Hippocampal P2 membrane proteome of 5xFAD versus wild-type mice, both given placebo

5xFAD mice express human amyloid precursor protein and presenilin-1 carrying five familial Alzheimer's disease mutations, and they develop amyloid-beta plaques and gliosis early in life. Both groups received placebo rather than BNN27, a synthetic steroid analog that activates the NGF receptors TrkA and p75NTR. A crude synaptosomal membrane fraction (P2) was prepared from each hippocampus and analysed by label-free data-independent mass spectrometry.

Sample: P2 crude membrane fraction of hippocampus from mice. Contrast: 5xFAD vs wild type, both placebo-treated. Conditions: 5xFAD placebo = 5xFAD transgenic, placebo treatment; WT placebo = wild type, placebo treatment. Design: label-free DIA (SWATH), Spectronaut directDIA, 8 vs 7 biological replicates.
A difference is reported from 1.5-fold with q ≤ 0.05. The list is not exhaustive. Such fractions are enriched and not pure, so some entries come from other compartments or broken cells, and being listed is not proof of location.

Of 2918 proteins compared, 6 were higher and none lower in “5xFAD placebo” than in “WT placebo”.

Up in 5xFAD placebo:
gene	description	factor	q
App	Amyloid-beta precursor protein	2.7x	3e-08
Apoe	Apolipoprotein E	2.2x	0.0001
Clu	Clusterin	1.8x	2e-05
C1qb	Complement C1q subcomponent subunit B	1.8x	0.009
Clcn6	H(+)/Cl(-) exchange transporter 6	1.6x	0.0001
C1qa	Complement C1q subcomponent subunit A	1.6x	0.02

The rise in amyloid precursor protein largely reflects the human APP transgene, whose peptides partly match the mouse protein. Apolipoprotein E, clusterin and the complement C1q subunits bind amyloid plaques and are produced by reactive glia, so their increase fits plaque-associated neuroinflammation.